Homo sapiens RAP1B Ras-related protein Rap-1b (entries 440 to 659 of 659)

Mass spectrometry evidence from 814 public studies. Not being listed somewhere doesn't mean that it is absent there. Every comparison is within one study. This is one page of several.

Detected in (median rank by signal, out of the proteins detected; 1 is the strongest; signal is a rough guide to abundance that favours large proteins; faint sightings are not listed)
  pericytes (Homo sapiens with Human immunodeficiency virus 1 with Severe acute respiratory syndrome coronavirus 2) [no. 2500 of 6500 (1 study)]
  HCA2 fibroblasts [no. 1400 of 2000 (1 study)]
  cervical squamous cell carcinoma cells [no. 2500 of 6300 (1 study)]
  naive pluripotent stem cells [no. 2000 of 4300 (1 study)]
  U937 cells [no. 2400 of 5800 (2 studies, 2400 to 2500)]
  HAP1 cells [no. 2800 of 7400 (6 studies, 1500 to 3900)]
  HFFF-TERT fibroblasts (Homo sapiens with Human betaherpesvirus 5) [no. 2700 of 7000 (2 studies, 840 to 4600)]
  ACH-3P cells [no. 1700 of 2600 (1 study)]
  MCF7 and T47D cells [no. 2900 of 7400 (1 study)]
  differentiated neurons [no. 1900 of 3200 (1 study)]
  double-positive cells [no. 2600 of 5800 (1 study)]
  SK-BR-3 cells [no. 2600 of 5700 (2 studies, 2400 to 2800)]
  olfactory neuroepithelial cells [no. 1900 of 2900 (1 study)]
  HEK293 Flp-In cells [no. 3200 of 8400 (1 study)]
  BT-474 cells [no. 2800 of 6100 (3 studies, 360 to 3300)]
  OKF6/TERT1 cells [no. 2300 of 4100 (1 study)]
  NALM-6 cells [no. 3300 of 8100 (1 study)]
  NLF cells [no. 2200 of 3600 (1 study)]
  stem cell-derived cardiomyocyte aggregates [no. 2400 of 4000 (1 study)]
  neurons [no. 2900 of 5800 (1 study)]
  ovarian clear cell carcinoma cells [no. 3000 of 6100 (1 study)]
  fibroblasts (Homo sapiens with Murine respirovirus) [no. 3400 of 7300 (1 study)]
  KM12 cells [no. 3300 of 6700 (1 study)]
  osteosarcoma cells [no. 3500 of 7100 (1 study)]
  THP-1 macrophages (Homo sapiens with Vaccinia virus) [no. 3800 of 7200 (1 study)]
  MelJuSo cells [no. 3800 of 6700 (1 study)]
  mesangial cells [no. 3900 of 6800 (1 study)]
  giant cell tumor of bone cells [no. 4000 of 7000 (1 study)]
  Flp-In 293 cells [no. 4200 of 7700 (1 study)]
  A549-ACE2 cells [no. 4200 of 6300 (1 study)]
  A549-ACE2 cells (Homo sapiens with Severe acute respiratory syndrome coronavirus 2) [no. 4200 of 6300 (1 study)]

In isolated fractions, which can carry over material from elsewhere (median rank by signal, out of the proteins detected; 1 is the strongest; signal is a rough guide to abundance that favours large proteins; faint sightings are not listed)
  A3.01 cells, extracellular vesicles [no. 22 of 770 (1 study)]
  natural killer cells, extracellular vesicles [no. 22 of 700 (1 study)]
  glioma cells, extracellular vesicles [no. 30 of 980 (1 study)]
  MT-2 cells, extracellular vesicles (Homo sapiens with human T-lymphotropic virus 1) [no. 24 of 570 (1 study)]
  regulatory T cells, extracellular vesicles [no. 33 of 840 (1 study)]
  platelets, secretome [no. 51 of 1900 (1 study)]
  RPE1 cells, DNA-protein cross-links [no. 57 of 2200 (1 study)]
  amniotic fluid, extracellular vesicles [no. 81 of 4100 (2 studies, 78 to 84)]
  CD4+ T cells, extracellular vesicles [no. 42 of 1000 (1 study)]
  engineered vascular tissue, soluble extract [no. 120 of 8100 (1 study)]
  engineered vascular tissue, ECM-enriched extract (guanidine) [no. 120 of 7800 (1 study)]
  umbilical vein endothelial cells, culture medium [no. 16 of 120 (1 study)]
  T cells, extracellular vesicles [no. 37 of 560 (1 study)]
  PANC-1 cells, extracellular vesicles [no. 81 of 2500 (1 study)]
  Ewing sarcoma xenograft tumors, plasma membrane (Homo sapiens with Mus musculus) [no. 70 of 1800 (1 study)]
  CD8+ T cells, extracellular vesicles [no. 47 of 580 (1 study)]
  Expi293F cells, extracellular vesicles [no. 110 of 2900 (1 study)]
  virions (Human betaherpesvirus 5 with Homo sapiens) [no. 110 of 2800 (1 study)]
  PC-3 cells, membranes [no. 150 of 4600 (1 study)]
  vascular smooth muscle cells, extracellular vesicles [no. 140 of 3900 (1 study)]
  LNCaP cells, extracellular vesicles [no. 150 of 3800 (1 study)]
  glioblastoma cells, mitochondria-associated membranes [no. 210 of 7500 (1 study)]
  786-O cells, extracellular vesicles [no. 65 of 690 (1 study)]
  MM.1S cells, cell surface [no. 150 of 2900 (1 study)]
  blood plasma, extracellular vesicles [no. 85 of 780 (8 studies, middle half 71 to 100)]
  HEK293T cells, lysosomes [no. 160 of 2700 (1 study)]
  AMO-1 cells, cell surface [no. 180 of 3400 (1 study)]
  glomerulus, cellular fraction [no. 150 of 2300 (1 study)]
  PC-3 cells, extracellular vesicles [no. 210 of 3600 (1 study)]
  blood plasma, HDL [no. 49 of 200 (1 study)]
  HEK293T cells, mitochondria [no. 190 of 2800 (3 studies, 130 to 570)]
  HepG2 cells, mitochondria [no. 160 of 1700 (1 study)]
  HEK293T cells, REEP5-positive ER membrane vesicles [no. 240 of 3700 (1 study)]
  T24 cells, extracellular matrix [no. 120 of 880 (1 study)]
  blood plasma, depleted of abundant proteins [no. 180 of 1900 (4 studies, 140 to 420)]
  kidney tubulointerstitium, cellular fraction [no. 200 of 2000 (1 study)]
  urine, extracellular vesicles [no. 180 of 1700 (3 studies, 160 to 290)]
  brain microvascular endothelial cells, extracellular vesicles [no. 210 of 2200 (2 studies, 180 to 230)]
  AGS cells, extracellular vesicles (Homo sapiens with Helicobacter pylori) [no. 180 of 1600 (1 study)]
  cerebrospinal fluid, extracellular vesicles [no. 100 of 470 (1 study)]
  hemodialysis filter membrane eluate, eluate [no. 150 of 1000 (1 study)]
  HIPEC cells, extracellular vesicles [no. 240 of 2200 (1 study)]
  CD138+ myeloma plasma cells, cell surface [no. 93 of 330 (1 study)]
  HCT116 cells, extracellular vesicles [no. 130 of 630 (1 study)]
  BJ fibroblasts, protein aggregates [no. 200 of 1500 (1 study)]
  UM-UC-3 cells, extracellular matrix [no. 140 of 650 (1 study)]
  AGS cells, extracellular vesicles [no. 210 of 1400 (1 study)]
  HIPEC cells, extracellular vesicles (Homo sapiens with Human betaherpesvirus 5) [no. 270 of 2300 (1 study)]
  Caco-2 cells, membranes [no. 300 of 2600 (1 study)]
  RPE-1 cells, cell-derived extracellular matrix [no. 210 of 1200 (1 study)]
  leukocyte- and platelet-rich fibrin, culture medium [no. 180 of 900 (1 study)]
  myeloma cell lines, cell surface [no. 180 of 850 (1 study)]
  HEK293T cells, SEC61b-positive ER membrane vesicles [no. 260 of 1700 (1 study)]
  HUVEC, extracellular vesicles (Homo sapiens with Zika virus) [no. 170 of 660 (1 study)]
  MDA-MB-231 cells, perchloric acid-soluble fraction [no. 160 of 540 (1 study)]
  SH-SY5Y cells, mitochondria [no. 390 of 3000 (1 study)]
  frontal cortex, sarkosyl-insoluble fraction [no. 190 of 720 (1 study)]
  cerebral cortex, sarkosyl-insoluble fraction [no. 330 of 1800 (1 study)]
  HEK293T cells, microsomes [no. 620 of 6400 (1 study)]
  endometrial tumor, extracellular vesicles [no. 240 of 900 (1 study)]
  HCT116 cells, membranes [no. 490 of 3800 (1 study)]
  lung, soluble fraction [no. 380 of 2300 (1 study)]
  middle frontal gyrus, membranes [no. 340 of 1700 (1 study)]
  DOK cells, migrasomes [no. 410 of 2300 (1 study)]
  fetal cortex cerebroids, insoluble extracellular matrix fraction [no. 450 of 2500 (1 study)]
  breast fibroblasts, extracellular vesicles [no. 400 of 1900 (1 study)]
  retinal pigment epithelium, mitochondria-enriched fraction [no. 600 of 4100 (1 study)]
  PLB-985 cells, extracellular vesicles [no. 380 of 1500 (1 study)]
  PLB-985 cells, extracellular vesicles (Homo sapiens with Aspergillus fumigatus) [no. 380 of 1500 (1 study)]
  neutrophils, cytosol [no. 380 of 1500 (1 study)]
  HEK293T cells, culture medium [no. 390 of 1600 (1 study)]
  fetal cortex cerebroids, soluble ECM fraction [no. 520 of 2800 (1 study)]
  skin, amyloid fibril extract [no. 440 of 1900 (1 study)]
  adipocytes, mitochondria [no. 470 of 2000 (1 study)]
  Jurkat cells, extracellular vesicles [no. 440 of 1600 (1 study)]
  kidney organoids, cellular fraction [no. 740 of 4100 (1 study)]
  JEG-3 cells, extracellular vesicles [no. 480 of 1600 (1 study)]
  white matter, extracellular vesicles [no. 710 of 3500 (1 study)]
  HEK293 cells, culture medium [no. 610 of 2500 (1 study)]
  MEG-01 cells, secretome [no. 640 of 2300 (1 study)]
  mesenchymal stromal cells, extracellular vesicles [no. 620 of 2200 (1 study)]
  C-33 A cells, cytoplasm [no. 650 of 2300 (1 study)]
  fetal cortex cerebroids, cellular CHAPS-soluble fraction [no. 710 of 2700 (1 study)]
  iPSC-derived cortical neurons, insoluble fraction [no. 800 of 3200 (1 study)]
  kidney organoids, extracellular matrix [no. 920 of 3500 (1 study)]
  K562 cells, lysosomes [no. 1000 of 3700 (1 study)]
  fibroblasts, organelles [no. 1500 of 6700 (1 study)]
  brain white matter, myelin [no. 1300 of 4600 (1 study)]
  fibroblasts, organelles (Homo sapiens with Murine respirovirus) [no. 1600 of 6700 (1 study)]
  HEK293F cells, cytoplasm [no. 1700 of 5700 (1 study)]

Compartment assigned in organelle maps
  plasma membrane [U2OS cells, MRC-5 cells, fibroblasts, HFFF2 cells, liver, SGBS preadipocytes, A549 cells]

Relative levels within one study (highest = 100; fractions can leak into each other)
  hCMEC/D3 cells plasma membrane 100, HBMEC/ciB cells plasma membrane 77, hCMEC/D3 cells crude membranes 64, HBMEC/ciB cells crude membranes 50
  HCC1143 cells 100, HCC38 cells 92, MDA-MB-157 cells 69, MCF7 cells 67, down to HCC1419 cells 51
  SK-MEL-3 cells 100, RPMI-7951 cells 67, SH-4 cells 56, G-361 cells 48, down to SK-MEL-1 cells 37
  TALL-104 cells 100, COG-LL-355h cells 83, MHH-CALL-4 cells 79, COG-LL-402h cells 77, down to MOLT-4 cells 38
  Caco-2 cells membranes 100, SK-BR-3 cells membranes 34, PNT2 cells membranes 12
  SNU-387 cells 100, SNU-182 cells 62, HuH-6 cells 62, HuH-1 cells 61, down to HepG2 cells 33
  SNU-387 cells 100, HuH-1 cells 62, Huh-6 cells 62, SNU-182 cells 62, down to HepG2 cells 33
  GIN31 cells membranes 100, GIN8 cells membranes 89, GIN28 cells membranes 72, astrocytes membranes 42
  gastric tumor stroma 100, gastric tumor tissue immune cells 65, gastric tumor tissue 46
  fractions of DiFi cells: extracellular vesicles 100, heavy extracellular vesicles 16
  fractions of HEK293T cells: REEP5-positive ER membrane vesicles 100, microsomes 40, whole 15

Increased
  6 Gy irradiation (48 h) vs untreated, in PBRM1 knockout cells, in human 1BR3-hTERT immortalized fibroblasts: 1.4× (n=2)
  osteogenic induction for 14 days vs growth medium (day 0), mock control cells, in human ASC/TERT1 adipose-derived mesenchymal stem cells carrying an empty vector: 1.9× (n=3)
  activated platelet-rich plasma vs platelet-poor plasma, in blood plasma fractions of elderly patients after depletion of abundant proteins: 110× (n=32)
  BT-549 triple-negative breast cancer cells vs non-tumorigenic MCF-10A cells, in human BT-549 breast cancer cells vs human MCF-10A breast epithelial cells: 2× (n=9)
  hESC-macrophage engraftment vs no macrophages, day 3, in engineered cardiac microtissues from human embryonic stem cell-derived cardiomyocytes and fibroblasts: 1.6× (n=7)
  hESC-macrophage engraftment vs no macrophages, day 14, in engineered cardiac microtissues from human embryonic stem cell-derived cardiomyocytes and fibroblasts: 1.6× (n=9)
  subarachnoid hemorrhage vs control, in cerebrospinal fluid from human patients: 1.8× (n=4)
  120 days of differentiation vs undifferentiated stem cells, in human neocortex-derived neuroepithelial stem cell cultures: 1.6× (n=2)
  Alzheimer's disease (Braak 4-6) vs non-demented controls (Braak 0-3), in frontal cortex tissue homogenates from human donors: 1.7× (n=30)
  5 µM FRB44 vs untreated, in patient-derived GNS166 glioma stem cells cultured as adherent neural stem cell cultures: 2× (n=4)
  5 µM FRB56 vs untreated, in patient-derived GNS166 glioma stem cells cultured as adherent neural stem cell cultures: 2.1× (n=4)
  MG132 vs DMSO in complete medium, in human HEK293T cells: 1.8× (n=4)
  MG132 vs DMSO in cysteine-free medium, in human HEK293T cells: 2.6× (n=4)
  day 20 of HC3X differentiation vs day 0 undifferentiated, in human induced pluripotent stem cells undergoing hepatogenic differentiation: 2.1× (n=4)
  day 2 vs day 0 of neuronal differentiation, in H9 human embryonic stem cells differentiating into induced neurons by NGN2 induction: 1.4× (n=2)
  day 4 vs day 0 of neuronal differentiation, in H9 human embryonic stem cells differentiating into induced neurons by NGN2 induction: 1.5× (n=2)
  day 6 vs day 0 of neuronal differentiation, in H9 human embryonic stem cells differentiating into induced neurons by NGN2 induction: 1.5× (n=2)
  day 8 vs day 0 of neuronal differentiation, in H9 human embryonic stem cells differentiating into induced neurons by NGN2 induction: 1.4× (n=2); this study has 2 more such comparisons
  day 17 of differentiation vs day 0, in human induced pluripotent stem cells differentiated into keratinocytes in culture: 2.1× (n=5)
  day 14 of neuronal differentiation vs undifferentiated iPSCs, in human KOLF2.1J iPSCs differentiated into neurons in culture: 1.6× (n=5)
  day 21 of neuronal differentiation vs undifferentiated iPSCs, in human KOLF2.1J iPSCs differentiated into neurons in culture: 1.8× (n=5)
  day 28 of neuronal differentiation vs undifferentiated iPSCs, in human KOLF2.1J iPSCs differentiated into neurons in culture: 2.1× (n=5)
  day 7 of differentiation vs day 0 iPSCs, in human Ff-I01 iPSCs differentiated into hepatocyte-like cells in 2D culture: 2× (n=3)
  day 9 of differentiation vs day 0 iPSCs, in human Ff-I01 iPSCs differentiated into hepatocyte-like cells in 2D culture: 1.9× (n=3)
  day 11 of differentiation vs day 0 iPSCs, in human Ff-I01 iPSCs differentiated into hepatocyte-like cells in 2D culture: 2.5× (n=3)
  day 13 of differentiation vs day 0 iPSCs, in human Ff-I01 iPSCs differentiated into hepatocyte-like cells in 2D culture: 4.3× (n=3); this study has 2 more such comparisons
  MYLIP knockdown vs non-targeting control, in lysosomes isolated by Lyso-IP from human K562 CRISPRi cells (total lysosomal extract): 1.4× (n=3)
  day 15 of differentiation vs day 0, wild type, in human LUHMES cells differentiated towards neurons in culture: 1.7× (n=3)
  palbociclib (7 days) vs DMSO, in serum-containing medium, in human MDA-MB-231 breast cancer cells: 1.4× (n=2)
  palbociclib (7 days) vs DMSO, serum-free medium for the last 24 h, in human MDA-MB-231 breast cancer cells: 1.3× (n=3)
  wild-type COX4I1 cDNA vs empty vector, in mitochondria isolated from COX4I1-knockout human MOLM-13 leukemia cells: 1.3× (n=3)
  day 59 duct-like organoids vs day 13 pancreatic progenitors, in pancreatic cells differentiated in vitro from human embryonic stem cell line HUES8: 1.4× (n=3)
  500 nM brequinar (7 days) vs DMSO, in human PaTu-8902 pancreatic cancer cells: 1.3× (n=3)
  5 uM brequinar (7 days) vs DMSO, in human PaTu-8902 pancreatic cancer cells: 1.5× (n=3)
  day 8 vs day 0 of neuronal induction, 2D culture, in human ReNcell neural stem cells differentiated into neurons: 1.4× (n=2)
  day 18 vs day 0 of neuronal induction, 2D culture, in human ReNcell neural stem cells differentiated into neurons: 1.5× (n=2)
  day 8 vs day 0 of neuronal induction, 3D culture, in human ReNcell neural stem cells differentiated into neurons: 1.8× (n=2)
  day 18 vs day 0 of neuronal induction, 3D culture, in human ReNcell neural stem cells differentiated into neurons: 1.9× (n=2)
  retinoic acid in 10% FBS for 6 days vs undifferentiated, in human SH-SY5Y neuroblastoma cells: 2× (n=3)
  retinoic acid in 3% FBS for 6 days vs undifferentiated, in human SH-SY5Y neuroblastoma cells: 1.7× (n=3)
  differentiation for 10 days vs undifferentiated, wild type, in human SH-SY5Y neuroblastoma cells: 1.8× (n=3)
  2 days after wounding vs 1 day after wounding, in full-thickness skin biopsies from leg wounds of healthy older adults: 1.6× (n=14)
  periprosthetic joint infection vs non-infectious arthroplasty failure, in sonicate fluid from arthroplasty components removed at revision surgery from people: 2× (n=24)
  DON plus prostratin vs untreated, in human U937 promonocytic cells: 1.4× (n=3)
  reconditioning with whole blood vs decellularized, in tissue-engineered human veins: 1.8× (n=15)

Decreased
  22Rv1 prostate cancer cells vs benign RWPE-1 cells, both in MEM, in human 22Rv1 prostate cancer cells vs human RWPE-1 benign prostate epithelial cells: 2.3× (n=3)
  vaccinia virus infection (18 h) vs mock, in human HFFF-TERT fibroblasts, cell-surface glycoprotein enrichment: 1.9× (n=2)
  25 µM mitragynine (24 h) vs DMSO vehicle, in human HT-29 colorectal adenocarcinoma cells: 1.8× (n=5)
  differentiation day 3 (72 h) vs proliferating myoblasts (day -1), in immortalized human KM155C25 skeletal muscle satellite cells: 1.4× (n=3)
  differentiation day 4 (96 h) vs proliferating myoblasts (day -1), in immortalized human KM155C25 skeletal muscle satellite cells: 1.5× (n=3)
  LNCaP prostate cancer cells vs benign RWPE-1 cells, both in MEM, in human LNCaP prostate cancer cells vs human RWPE-1 benign prostate epithelial cells: 2.6× (n=3)
  5 uM brequinar (24 h) vs DMSO, in human PaTu-8902 pancreatic cancer cells: 2.5× (n=3)
  synovial sarcoma vs undifferentiated pleomorphic sarcoma, in formalin-fixed paraffin-embedded soft tissue sarcoma tumours from patients: 1.5× (n=8)
  chronic vs acute stimulation at day 8, in in vitro stimulated primary human T cells: 1.5× (n=3)
  temozolomide for 6 days vs untreated, in human U251 glioblastoma cells under continuous temozolomide treatment: 1.8× (n=5)

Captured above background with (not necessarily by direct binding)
  TXNDC15-GFP pull-down vs control IP, in GFP pull-downs from human cultured epithelial cells: 11× (n=2)
  Kir2.1 wild-type BioID vs transmembrane control BioID, in BirA*-FLAG bait BioID streptavidin pull-downs from human Flp-In T-REx 293 cells: quantified only in Kir2.1 WT (n=3)
  Kir2.1 Δ314-315 mutant BioID vs transmembrane control BioID, in BirA*-FLAG bait BioID streptavidin pull-downs from human Flp-In T-REx 293 cells: quantified only in Kir2.1 mutant (n=3)
  RIPK2-miniTurbo pull-down vs GFP-miniTurbo, both DMSO, in streptavidin pull-downs of miniTurbo proximity labelling in human Flp-In T-REx 293 cells: 2.1× (n=3)
  TLR7 probe vs IgG control, in streptavidin pull-downs of cell-surface proximity-labelled human MEL562 melanoma cells: 5.3× (n=3)
  IFNAR1-TurboID vs Lyn11-GFP-TurboID, both with IFN-α2 for 20 min, in streptavidin pull-downs of biotinylated proteins from human MRC-5/hTERT lung fibroblasts expressing TurboID fusions: 8.2× (n=3)
  IFNAR1-TurboID vs Lyn11-GFP-TurboID, both with IFN-α2 for 60 min, in streptavidin pull-downs of biotinylated proteins from human MRC-5/hTERT lung fibroblasts expressing TurboID fusions: 7.9× (n=3)
  probe PP-2 vs parent compound without probe, in biotin-neutravidin enrichments of photo-crosslinked, clicked proteins from human SJSA-1 osteosarcoma cells: 2.3× (n=4)

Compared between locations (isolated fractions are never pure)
  primary adipocytes vs stromal vascular fraction, in Homo sapiens: 1.6× higher (n=7)
  membrane/organelle fraction vs cytosol, resting cells, in Homo sapiens CD4+ T cells: 5× higher (n=3)
  CD8+ T cells vs B cells, in Homo sapiens: 1.7× higher (n=4)
  exomeres vs extracellular vesicle pellet, 2D culture, in conditioned medium of human DiFi colorectal cancer cells: 6.6× lower (n=3)
  supermeres vs extracellular vesicle pellet, 2D culture, in conditioned medium of human DiFi colorectal cancer cells: quantified only in EV pellet 2D (n=3)
  heavy EVs vs small EVs, in conditioned medium of human DiFi colorectal cancer cells grown in a 3D hollow-fiber bioreactor: 2.8× lower (n=4)
  non-vesicular fraction vs small EVs, in conditioned medium of human DiFi colorectal cancer cells grown in a 3D hollow-fiber bioreactor: quantified only in Small EVs (n=4)
  epithelium overlying fibroblastic foci vs IPF alveoli, in laser-capture microdissected formalin-fixed lung tissue from humans: 1.5× lower (n=11)
  tumor cell regions vs cancer-associated fibroblast regions, in Homo sapiens: 2.2× lower (n=3)
  plasma membrane vs crude membrane in HBMEC/ciB cells, in Homo sapiens HBMEC/ciB cells: 1.5× higher (n=3)
  nuclear fraction vs cytoplasmic fraction, in Homo sapiens HEK293F cells: 2× lower (n=4)
  microsomes vs cell lysate, in human HEK293T cells expressing cleavable epitope-tagged REEP5: 2.7× higher (n=3)
  microsomes vs cell lysate, in human HEK293T cells expressing cleavable epitope-tagged SEC61b: 1.9× higher (n=3)
  MDA-MB-453 exosomes vs MCF7 exosomes, in Homo sapiens extracellular vesicles: 3.3× lower (n=4)
  hSYN1::dTomato+ neurons vs SOX2::EGFP+ progenitors at day 40, in Homo sapiens: 1.8× lower (n=3)
  hSYN1::dTomato+ neurons vs SOX2::EGFP+ progenitors at day 60, in Homo sapiens: 1.5× lower (n=3)
  hSYN1::dTomato+ neurons vs SOX2::EGFP+ progenitors at day 90, in Homo sapiens: 1.3× lower (n=3)
  small extracellular vesicles vs cell lysate, in human SW480 colorectal cancer cells: 12× higher (n=3)
  large extracellular vesicles vs cell lysate, in human SW480 colorectal cancer cells: 11× higher (n=3)
  small membrane-bound remnants vs cell lysate, in human SW480 colorectal cancer cells: 3.4× higher (n=3)
  small extracellular vesicles vs cell lysate, in human SW620 colorectal cancer cells: 11× higher (n=3)
  large extracellular vesicles vs cell lysate, in human SW620 colorectal cancer cells: 9.8× higher (n=3)
  small membrane-bound remnants vs cell lysate, in human SW620 colorectal cancer cells: 4.1× higher (n=3)

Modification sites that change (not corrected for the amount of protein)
  S39 phosphorylation (P61224): copanlisib plus subasumstat (24 h) vs vehicle control (24 h), in human pancreatic ductal adenocarcinoma cells: 1.6× higher (n=3)